Mylk Myosin light chain kinase, smooth muscle, Rattus norvegicus

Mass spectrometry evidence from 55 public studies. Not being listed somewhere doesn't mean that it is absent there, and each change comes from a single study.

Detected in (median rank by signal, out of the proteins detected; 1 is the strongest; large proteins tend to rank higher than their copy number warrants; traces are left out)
• bone marrow mesenchymal stromal cells — no. 70 of 7300 (1 study)
• colon — no. 45 of 1800 (1 study)
• lung — no. 290 of 7600 (2 studies, 280 to 300)
• prostate — no. 220 of 3900 (1 study)
• cardiomyocyte-neuron co-culture — no. 460 of 2500 (1 study)
• submandibular gland — no. 720 of 4700 (1 study)
• INS-1E cells — no. 910 of 6300 (2 studies, 430 to 1400)
• left ventricle — no. 900 of 5400 (1 study)
• right atrium — no. 960 of 5700 (1 study)
• right ventricle — no. 940 of 5300 (1 study)
• left atrium — no. 990 of 5600 (1 study)
• kidney — no. 1100 of 6200 (4 studies, 630 to 1500)
• glomerulus — no. 1100 of 6200 (1 study)
• plantaris muscle — no. 480 of 1100 (1 study)
• neurointermediate lobe of pituitary — no. 1400 of 7400 (2 studies, 1200 to 1700)
• skeletal muscle — no. 980 of 3400 (1 study)
• heart — no. 1300 of 4400 (7 studies, 870 to 2200)
• ovary — no. 970 of 2400 (1 study)
• heart left ventricle — no. 1200 of 3300 (4 studies, 950 to 1900)
• Sertoli cells — no. 1400 of 4400 (1 study)
• liver — no. 1400 of 3700 (7 studies, 230 to 1900)
• testis — no. 1500 of 4400 (2 studies, 1300 to 1700)
• urine — no. 1000 of 1900 (1 study)
• spinal cord — no. 2000 of 6700 (2 studies)
• kidney tubules — no. 2000 of 5900 (1 study)
• blood — no. 940 of 1400 (1 study)
• nucleus accumbens — no. 2000 of 4600 (1 study)
• frontal cortex — no. 2600 of 6700 (1 study)
• heart primordium — no. 2800 of 7200 (1 study)
• medial prefrontal cortex — no. 2200 of 4500 (1 study)
• trigeminal ganglion — no. 2400 of 4800 (1 study)
• cardiomyocytes — no. 2600 of 5500 (1 study)
• hippocampus — no. 2700 of 5600 (5 studies, 1600 to 4300)
• medial amygdala — no. 2500 of 4500 (1 study)
• brain — no. 3000 of 6100 (2 studies, 2600 to 3500)
• PC12 cells — no. 2700 of 3900 (1 study)
• spermatocytes — no. 2900 of 4300 (1 study)
• INS-1 cells — no. 3100 of 4600 (1 study)
• cerebellum molecular layer — no. 3300 of 5100 (1 study)
• primitive heart tube — no. 4400 of 7100 (1 study)

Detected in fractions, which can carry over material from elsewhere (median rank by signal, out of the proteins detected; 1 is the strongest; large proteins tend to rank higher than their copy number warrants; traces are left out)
• INS-1E cells, nucleus — no. 310 of 9300 (1 study)
• INS-1E cells, membranes — no. 1300 of 9300 (1 study)
• liver, microsomes — no. 1500 of 5400 (1 study)

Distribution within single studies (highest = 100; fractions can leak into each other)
• lung 100, kidney 28, skeletal muscle 24, testis 19
• fractions of INS-1E cells: nucleus 100, membranes 12, whole 11, cytoplasm 3

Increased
• neonatal rat ventricular myocytes in culture; Tbx18 transduction vs GFP transduction: 1.8× (n=5)

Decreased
• colon tissue of rats; TNBS-induced ulcerative colitis vs untreated control: 1.6× (n=3)
• rat INS-1E insulinoma cells; thapsigargin 200 nM (24 h) vs untreated: 1.4× (n=2)

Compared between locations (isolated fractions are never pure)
• Rattus norvegicus INS-1E cells; cytoplasm vs total lysate: 4.2× lower (n=3)
• Rattus norvegicus INS-1E cells; nucleus vs total lysate: 8.6× higher (n=3)
• Rattus norvegicus; tubules vs glomeruli, after ex vivo perifusion: 2.5× lower (n=3)
• Rattus norvegicus; lung vs kidney: 3.3× higher (n=4)